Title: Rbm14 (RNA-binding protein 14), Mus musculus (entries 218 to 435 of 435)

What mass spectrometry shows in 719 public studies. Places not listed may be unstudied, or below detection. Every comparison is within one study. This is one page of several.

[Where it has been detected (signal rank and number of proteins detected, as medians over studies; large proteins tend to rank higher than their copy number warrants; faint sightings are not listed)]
* monocytic MDSCs [no. 870 of 1900 (1 study)]
* cerebral cortex [no. 1400 of 4800 (14 studies, middle half 1200 to 2000)]
* stomach [no. 1800 of 7700 (3 studies, 1300 to 2100)]
* sciatic nerve [no. 1600 of 6400 (5 studies, 1500 to 2500)]
* brainstem [no. 1400 of 5000 (2 studies, 1300 to 1500)]
* striatum [no. 1500 of 5400 (8 studies, middle half 1200 to 1800)]
* corpus callosum [no. 1500 of 5100 (2 studies, 1000 to 1900)]
* hippocampal CA pyramidal cell layer [no. 1300 of 3800 (1 study)]
* synovial fluid cells [no. 1200 of 3100 (1 study)]
* brain [no. 1600 of 5300 (40 studies, middle half 1300 to 2000)]
* heart left ventricle [no. 1400 of 4600 (4 studies, 1200 to 2800)]
* large intestine [no. 1800 of 7300 (1 study)]
* tendon [no. 1300 of 3600 (1 study)]
* forepaw [no. 1300 of 3500 (1 study)]
* muscle-tendon junction [no. 1300 of 3400 (1 study)]
* colon enterocytes [no. 860 of 1500 (1 study)]
* colon [no. 1300 of 3400 (11 studies, middle half 1200 to 1600)]
* thoracic aorta [no. 2000 of 7900 (1 study)]
* dorsal root ganglion macrophages [no. 980 of 1900 (1 study)]
* hippocampus [no. 1600 of 4800 (33 studies, middle half 1400 to 1900)]
* liver [no. 1600 of 5100 (75 studies, middle half 1400 to 1900)]
* mixed forebrain culture [no. 1300 of 3300 (1 study)]
* brain endothelial cells [no. 1400 of 3700 (6 studies, 450 to 2500)]
* bone marrow-derived dendritic cells [no. 1300 of 3200 (1 study)]
* dorsal root ganglion [no. 2200 of 8800 (2 studies, 2100 to 2200)]
* lens [no. 1300 of 3100 (2 studies, 1200 to 1400)]
* late 1-cell embryo [no. 1700 of 5200 (2 studies, 1600 to 1800)]
* Hoxb8-derived macrophages [no. 1700 of 5100 (2 studies, 1300 to 2100)]
* bone marrow [no. 1600 of 4400 (4 studies, 860 to 1800)]
* gonadal adipose tissue [no. 1900 of 6400 (1 study)]
* visceral adipose tissue [no. 1900 of 6300 (2 studies, 930 to 2800)]
* kidney [no. 1700 of 5200 (21 studies, middle half 1300 to 2300)]
* alveolar macrophages [no. 1500 of 4000 (1 study)]
* mast cells [no. 2000 of 6600 (1 study)]
* cortico-hippocampal neurons [no. 1500 of 3800 (1 study)]
* mini-oocytes [no. 1900 of 6000 (1 study)]
* calvarial osteoblasts [no. 1700 of 4800 (1 study)]
* jejunum [no. 1800 of 5400 (3 studies, 930 to 2800)]
* RAW264.7 cells (Mus musculus with Streptococcus suis) [no. 1300 of 2800 (1 study)]
* muscle [no. 1400 of 3500 (2 studies, 1300 to 1600)]
* cardiac endothelial cells [no. 1100 of 2100 (1 study)]
* cochlea [no. 880 of 1300 (1 study)]
* adipose tissue [no. 2000 of 6500 (1 study)]
* diaphragm [no. 1900 of 6100 (1 study)]
* Hoxb8-derived neutrophils [no. 1600 of 3900 (1 study)]
* prostate [no. 1400 of 3100 (2 studies)]
* abscess interface (Mus musculus with Staphylococcus aureus) [no. 1200 of 2200 (1 study)]
* C2C12 myotubes [no. 1500 of 3800 (3 studies, 830 to 1600)]
* pericytes [no. 1800 of 5000 (1 study)]
* lung neutrophils [no. 1600 of 4000 (2 studies, 800 to 2400)]
* MII oocytes [no. 1800 of 5200 (2 studies)]
* Purkinje cells [no. 1300 of 2600 (1 study)]
* motor cortex [no. 1200 of 2100 (1 study)]
* subcutaneous white adipose tissue [no. 2000 of 6100 (3 studies, 2000 to 2700)]
* late 2-cell embryo [no. 1900 of 5200 (2 studies, 1700 to 2000)]
* subcutaneous adipose tissue [no. 2000 of 6200 (2 studies, 1300 to 2800)]
* hypothalamus [no. 2100 of 6300 (5 studies, 1300 to 2700)]
* aorta [no. 1700 of 4400 (3 studies, 1100 to 2400)]
* KP-1 cells [no. 1600 of 3600 (1 study)]
* Hepa 1-6 cells [no. 2100 of 6100 (2 studies, 1900 to 2200)]
* heart [no. 1800 of 4700 (20 studies, middle half 1500 to 2200)]
* right atrium [no. 2000 of 5500 (2 studies, 1800 to 2100)]
* epididymal white adipose tissue [no. 2000 of 5500 (4 studies, 800 to 2300)]
* kidney abscess (Mus musculus with Staphylococcus aureus) [no. 1200 of 2100 (1 study)]
* left atrium [no. 2000 of 5300 (2 studies, 1900 to 2100)]
* primary hepatocytes [no. 1900 of 4900 (2 studies, 1100 to 2700)]
* small intestine [no. 2200 of 6000 (2 studies, 770 to 3500)]
* skeletal muscle [no. 1700 of 3800 (7 studies, 560 to 2600)]
* liver-recruited macrophages [no. 1900 of 4600 (1 study)]
* midbrain [no. 2000 of 5100 (1 study)]
* right ventricle [no. 2000 of 4900 (3 studies, 1700 to 2100)]
* granulosa cells [no. 1600 of 3200 (1 study)]
* circle of Willis [no. 1900 of 4000 (1 study)]
* spinal cord [no. 1700 of 3300 (3 studies, 1700 to 2300)]
* bone marrow-derived macrophages (Mus musculus with Mycobacterium avium) [no. 1400 of 2100 (1 study)]
* cardiomyocytes [no. 2200 of 5800 (2 studies, 1300 to 3100)]
* ventral tegmental area [no. 1700 of 3200 (1 study)]
* tibialis anterior muscle [no. 1600 of 2400 (2 studies, 1100 to 2000)]
* brown adipose tissue [no. 2200 of 4700 (7 studies, 1600 to 4000)]
* left ventricle [no. 2200 of 4900 (4 studies, 1700 to 2300)]
* gonadal white adipocytes [no. 3000 of 7600 (1 study)]
* gastrocnemius muscle [no. 1800 of 2700 (3 studies, 1200 to 3200)]
* KPK cells [no. 2100 of 3700 (1 study)]
* GT1-7 cells [no. 2200 of 3700 (1 study)]
* soleus muscle [no. 2500 of 4900 (4 studies, 2000 to 3200)]
* nucleus accumbens [no. 2800 of 5400 (1 study)]
* full-grown oocytes [no. 2600 of 4200 (1 study)]
* quadriceps muscle [no. 2700 of 4700 (2 studies, 2400 to 3000)]
* cortex [no. 2900 of 5400 (2 studies, 1800 to 4100)]
* cultured hippocampal neurons [no. 2700 of 4400 (1 study)]
* preosteoclasts [no. 3400 of 5600 (1 study)]

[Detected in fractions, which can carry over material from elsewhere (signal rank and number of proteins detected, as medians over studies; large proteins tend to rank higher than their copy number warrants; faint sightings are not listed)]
* brain, pericentric heterochromatin [no. 43 of 2800 (1 study)]
* brain, nucleus [no. 54 of 3100 (1 study)]
* liver, nucleus [no. 65 of 2800 (1 study)]
* pluripotent stem cells, chromatin [no. 99 of 5600 (1 study)]
* early differentiated embryonic stem cells, chromatin [no. 91 of 4200 (1 study)]
* liver, extracellular matrix [no. 78 of 2800 (1 study)]
* C2C12 cells, nucleus [no. 110 of 5800 (1 study)]
* embryonic stem cells, chromatin [no. 88 of 3400 (6 studies, 55 to 180)]
* liver, pericentric heterochromatin [no. 76 of 2100 (1 study)]
* RAW264.7 cells, phagosomes [no. 94 of 2800 (1 study)]
* epiblast stem cells, chromatin [no. 120 of 4000 (1 study)]
* iKras PDAC cells, RNA-bound proteins (OOPS interface) [no. 99 of 2200 (1 study)]
* bone marrow-derived dendritic cells, phagosomes [no. 110 of 2300 (1 study)]
* pachytene/diplotene/diakinesis spermatocytes, chromatin [no. 120 of 2000 (1 study)]
* leptotene/zygotene spermatocytes, chromatin [no. 110 of 1700 (1 study)]
* retina, membranes [no. 210 of 4200 (1 study)]
* Neuro-2a cells, insoluble fraction [no. 100 of 800 (1 study)]
* embryonic stem cells, nucleus [no. 260 of 4200 (3 studies, 170 to 1200)]
* testis, 80S ribosomes [no. 150 of 1400 (1 study)]
* Engelbreth-Holm-Swarm sarcoma, extracellular matrix [no. 180 of 1600 (1 study)]
* embryonic stem cells, nuclear extract [no. 250 of 3200 (2 studies, 240 to 270)]
* retina outer nuclear layer, outer nuclear layer [no. 300 of 3200 (1 study)]
* tail tendon, soluble fraction [no. 300 of 2600 (1 study)]
* liver, nuclear extract [no. 620 of 6500 (1 study)]
* embryonic stem cells, mitotic chromosomes [no. 450 of 3100 (1 study)]
* stem cells, chromatin [no. 560 of 4300 (1 study)]
* hepatic stellate cells, membranes [no. 540 of 3900 (1 study)]
* spleen, integral membranes [no. 430 of 2200 (1 study)]
* kidney, nuclear extract [no. 780 of 7200 (1 study)]
* induced regulatory T cells, cell surface [no. 450 of 2400 (1 study)]
* iKras PDAC cells, OOPS organic phase [no. 480 of 2600 (1 study)]
* mesothelial cells, membranes [no. 730 of 6000 (1 study)]
* cerebral cortex, synaptic fraction [no. 390 of 1700 (1 study)]
* forebrain excitatory neurons, nucleus [no. 460 of 2100 (1 study)]
* lung, nuclear extract [no. 920 of 7400 (1 study)]
* bone marrow-derived macrophages, phagosomes [no. 510 of 2100 (1 study)]
* bone marrow, membranes [no. 1000 of 8500 (1 study)]
* small intestinal epithelial cells, membranes [no. 1000 of 6400 (1 study)]
* embryonic stem cells, cytosol [no. 740 of 3300 (1 study)]
* bone marrow neutrophils, neutrophil extracellular traps [no. 900 of 4600 (1 study)]
* frontal cortex, synaptosomes [no. 740 of 3100 (1 study)]
* liver, post-nuclear supernatant [no. 890 of 3800 (1 study)]
* spinal cord, insoluble fraction [no. 920 of 3800 (1 study)]
* pancreas, soluble fraction [no. 1000 of 4000 (1 study)]
* J774 macrophages, light membranes [no. 920 of 3100 (1 study)]
* heart left ventricle, soluble fraction [no. 1100 of 3800 (1 study)]
* cortical neuron soma, soma [no. 1300 of 5800 (1 study)]
* cerebral cortex, synaptoneurosomes [no. 1700 of 8600 (1 study)]
* brain microvessels, microvascular fragments [no. 2200 of 9100 (1 study)]
* hippocampus, cytosol [no. 2300 of 7800 (1 study)]

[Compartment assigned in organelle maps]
* nucleus [liver, RAW264.7 cells]
* nucleus, non-chromatin [E14TG2a cells]

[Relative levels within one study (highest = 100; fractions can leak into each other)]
* glomerular endothelial cells 100, mesangial cells 63, podocytes 48
* blastocyst 100, morula 43, 8-cell embryo 32, late 1-cell embryo 20, down to 4-cell embryo 16
* microglia 100, cultured microglia 24, BV-2 cells 18
* small intestine 100, brain 73, spleen 63, liver 63, down to skeletal muscle 34
* paw skin 100, dorsal root ganglion 56, sciatic nerve 48, dorsal spinal cord 46
* fractions of neural stem cells: nucleus 100, whole 56, cytosol 14
* cerebellum 100, olfactory bulb 69, frontal cortex 53, hippocampus 52, down to striatum 42

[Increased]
* 8-cell embryo vs 4-cell embryo, in mouse oocytes and preimplantation embryos: 1.9x (n=3)
* blastocyst vs full-grown oocyte, in blastocysts from C57BL/6J female x PWK/PhJ male mice, cultured in vitro from 8-cell embryos vs full-grown oocytes of C57BL/6J female mice: 23x (n=2)
* CYLD-deficient vs wild-type, day 3 of reprogramming, in mouse embryonic fibroblasts and early iPSC colonies during reprogramming with Yamanaka factors: 1.5x (n=3)
* CYLD-deficient vs wild-type, day 4 of reprogramming, in mouse embryonic fibroblasts and early iPSC colonies during reprogramming with Yamanaka factors: 1.7x (n=3)
* 8 weeks high-fat diet vs 8 weeks regular chow, in epididymal visceral white adipose tissue of mice: 2.7x (n=5)
* 4 weeks high-fat diet then 4 weeks chow vs 8 weeks regular chow, in epididymal visceral white adipose tissue of mice: 2.2x (n=5)
* 120 h vs 0 h, in mouse embryonic stem cell-derived gastruloids: 1.5x (n=3)
* unilateral ureteral obstruction vs sham operation, in kidney of adult mice: 6.1x (n=5)
* hepatocyte-specific Atg7 knockout vs control, in cytoplasmic fraction of livers from 3-month-old C57BL/6 mice: 2.5x
* IgE and IL-33 vs untreated, in cultured primary mouse mast cells: 1.6x (n=4)
* osmotic stress (sucrose 450 mosm/L, 24 h) vs control medium, both mock transfected, in mouse embryonic fibroblast (MEF) cells: 1.8x (n=5)
* osmotic stress (sucrose 450 mosm/L, 24 h) vs control medium, both Bpgm knockdown, in mouse embryonic fibroblast (MEF) cells: 1.6x (n=5)
* 4F mini-oocytes (day 21) vs in vivo fully grown oocytes, in oocyte-like cells (mini-oocytes) induced in culture from mouse embryonic stem cells vs fully grown oocytes collected from ovaries of mice: 2.7x (n=3)
* 8F mini-oocytes (day 21) vs in vivo fully grown oocytes, in oocyte-like cells (mini-oocytes) induced in culture from mouse embryonic stem cells vs fully grown oocytes collected from ovaries of mice: 2.9x (n=3)
* smooth muscle-specific LRP1 knockout vs wild type, in superior mesenteric artery of 14-week-old mice: quantified only in LRP1 knockout (n=4)

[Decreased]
* LPS + IL-4 stimulation vs naive, in primary B cells from mouse lymph nodes, activated in culture: 1.6x (n=3)
* CD3/CD28 stimulation for 48 h vs not stimulated, Foxk1 knockout, in CD8+ T cells from wild-type mice: 1.9x (n=4)
* wild-type C. rodentium-attached cells (6 dpi) vs uninfected, in EpCAM+ colonic epithelial cells sorted from distal colon of C57BL/6 mice: 1.4x (n=3)
* CRM12 C. rodentium-attached cells (6 dpi) vs uninfected, in EpCAM+ colonic epithelial cells sorted from distal colon of C57BL/6 mice: 1.3x (n=3)
* cycloheximide (12 h) vs untreated (12 h), in cultured early preimplantation embryos of mice: 1.7x (n=2)
* postnatal day 1 vs embryonic day 15.5, wild type, in whole lenses of postnatal day 1 C57BL/6J mice vs whole lenses of embryonic day 15.5 C57BL/6J mice: 1.5x (n=3)
* LPS vs saline control, in lung of adult male C57BL/6 mice: 1.5x (n=3)
* LPS plus insulin vs saline control, in lung of adult male C57BL/6 mice: 1.6x (n=3)
* postnatal day 5 vs day 2, in oocytes isolated from mouse ovaries: 1.6x (n=6)
* postnatal day 15 vs day 10, in oocytes isolated from mouse ovaries: 2.2x (n=6)
* beta-cell Atg7 knockout vs littermate control, in islets of Langerhans from young adult mice: 1.4x (n=3)

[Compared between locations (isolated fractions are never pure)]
* brain capillary fraction vs whole brain lysate, in Mus musculus: 2.1x higher (n=4)
* isolated brain endothelial cells vs full brain tissue, in Mus musculus: 1.7x higher (n=4)
* cerebellum vs frontal cortex, in Mus musculus: 1.8x higher (n=8)
* GFP-positive interneurons vs GFP-negative cells, both from sham mice, in Mus musculus: 1.9x higher (n=6)
* oligodendrocyte nuclei vs neuronal nuclei, in Mus musculus nucleus: 3.1x lower (n=4)
* dentate gyrus granule cells vs CA pyramidal cells, in Mus musculus: 2x higher (n=2)
* lung vs liver, ZT7, in Mus musculus nuclear extract: 2.2x lower (n=3)
* nucleus vs whole cell input, in mouse neural stem cells: 1.7x higher (n=4)
* nucleus vs cytosol, in mouse neural stem cells: 6.6x higher (n=4)
* sorted mast cells vs total peritoneal exudate cells, in Mus musculus: 1.6x lower (n=6)
* podocytes vs endothelial cells, in Mus musculus: 1.9x lower (n=5)
* outer nuclear layer vs photoreceptor segments, in control mice, in Mus musculus: 6x higher (n=6)
* TIS vs parental cell lysate, in Mus musculus T-cell blasts: 19x lower (n=3)
* exosomes vs parental cell lysate, in Mus musculus T-cell blasts: 15x lower (n=3)
* TIS vs parental cell lysate, in Mus musculus T-cell blasts: 8x lower (n=3)
* exosomes vs parental cell lysate, in Mus musculus T-cell blasts: 23x lower (n=3)
* thymus vs spleen, in Mus musculus: 2.6x lower (n=3)

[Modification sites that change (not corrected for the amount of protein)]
* S161 phosphorylation (Q8C2Q3): HBSS starvation (1 h) vs fed DMEM, in ULK1-re-expressing cells, in ULK1/ULK2 double knockout mouse embryonic fibroblasts: 1.7x lower (n=5)
* S256 phosphorylation (Q8C2Q3): JAK2 V617F vs wild-type JAK2, both untreated, in mouse Ba/F3 pro-B cells expressing JAK2: 1.9x higher (n=4)
* S256 phosphorylation (Q8C2Q3): EPO vs untreated, wild-type JAK2, in mouse Ba/F3 pro-B cells expressing JAK2: 4.9x higher (n=4)
* S256 phosphorylation (Q8C2Q3): ruxolitinib and EPO vs EPO alone, wild-type JAK2, in mouse Ba/F3 pro-B cells expressing JAK2: 11x lower (n=4)
* S256 phosphorylation (Q8C2Q3): cisplatin (5 µM, 4 h) vs untreated, in mouse embryonic stem cells grown in SILAC medium: 3.3x higher (n=6)
* S280 phosphorylation (Q8C2Q3): Ybx1 shRNA knockdown vs non-targeting shRNA, in mouse Ba/F3 pro-B cells expressing JAK2 V617F: 2.4x lower (n=4)
* S618 phosphorylation (Q8C2Q3): insulin stimulation vs no insulin, both untreated, in 3T3-L1 adipocytes differentiated in culture from fibroblasts: 2.1x higher (n=4)
* S618 phosphorylation (Q8C2Q3): insulin (100 nM, 10 min) vs no insulin, in control cells, in mouse 3T3-L1 adipocytes differentiated in culture: 1.6x higher (n=6)
* S618 phosphorylation (Q8C2Q3): insulin (100 nM, 10 min) vs no insulin, in dexamethasone-treated cells, in mouse 3T3-L1 adipocytes differentiated in culture: 1.6x higher (n=4)
* S618 phosphorylation (Q8C2Q3): insulin (100 nM, 10 min) vs no insulin, in MPQ-treated cells, in mouse 3T3-L1 adipocytes differentiated in culture: 1.5x higher (n=4)
* S618 phosphorylation (Q8C2Q3): chronic insulin vs untreated, both insulin-stimulated, in mouse 3T3-L1 adipocytes differentiated in culture: 2.1x lower (n=4)
* S618 phosphorylation (Q8C2Q3): antimycin A vs untreated, both unstimulated, in mouse 3T3-L1 adipocytes differentiated in culture: 1.8x higher (n=4)
* S618 phosphorylation (Q8C2Q3): EPO vs untreated, wild-type JAK2, in mouse Ba/F3 pro-B cells expressing JAK2: 2.9x higher (n=4)
* S618 phosphorylation (Q8C2Q3): ruxolitinib and EPO vs EPO alone, wild-type JAK2, in mouse Ba/F3 pro-B cells expressing JAK2: 2.9x lower (n=4)
* S618 phosphorylation (Q8C2Q3): pilocarpine-induced status epilepticus vs mock treatment, both 4 h after, diazepam given to both, in hippocampus of adult male C57BL/6N mice: 1.5x higher (n=4)
* S618 phosphorylation (Q8C2Q3): pilocarpine-induced status epilepticus vs mock treatment, 4 h, both given diazepam, in hippocampus of adult male C57BL/6N mice: 2.6x higher (n=4)
* S618 phosphorylation (Q8C2Q3): compound 258 (30 min) vs vehicle (30 min), in muscle bundles of mice: 3.7x higher (n=5)
* S623 phosphorylation (Q8C2Q3): high KCl (56 mM, 5 min) vs low KCl (5.6 mM, 5 min), in cultured hippocampal neurons from mouse embryos (DIV21): 1.6x higher (n=4)
* S627 phosphorylation (Q8C2Q3): JAK2 V617F vs wild-type JAK2, both untreated, in mouse Ba/F3 pro-B cells expressing JAK2: quantified only in WT untreated (n=4)
* T206 phosphorylation (Q8C2Q3): JAK2 V617F vs wild-type JAK2, both untreated, in mouse Ba/F3 pro-B cells expressing JAK2: 2.1x lower (n=4)
* T206 phosphorylation (Q8C2Q3): EPO vs untreated, wild-type JAK2, in mouse Ba/F3 pro-B cells expressing JAK2: 1.9x lower (n=4)
* T206 phosphorylation (Q8C2Q3): 32 °C vs 37 °C, both in 350 mOsm/l medium, in quiescent primary lung fibroblasts from mice, grown to confluence in culture: 1.3x lower (n=2)
* T572 phosphorylation (Q8C2Q3): ruxolitinib and EPO vs EPO alone, wild-type JAK2, in mouse Ba/F3 pro-B cells expressing JAK2: 2.4x higher (n=4)
* Y576 phosphorylation (Q8C2Q3): insulin (100 nM, 10 min) vs no insulin, in antimycin A-treated cells, in mouse 3T3-L1 adipocytes differentiated in culture: 2.8x lower (n=4)
* Y645 phosphotyrosine (Q8C2Q3): Fgfr2 lacking exon 18 vs full-length Fgfr2, in mouse NMuMG mammary epithelial cells stably expressing the indicated construct: 1.7x lower (n=3)